## rdh12l NADP-retinol dehydrogenase, Danio rerio

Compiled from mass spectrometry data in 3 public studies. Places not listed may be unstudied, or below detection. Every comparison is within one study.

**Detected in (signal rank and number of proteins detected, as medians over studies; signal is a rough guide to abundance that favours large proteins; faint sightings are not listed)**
• PAC2 cells	#2500 of 6400 (1 study)
• sperm	#2800 of 4700 (1 study)
• liver	#3400 of 5200 (1 study)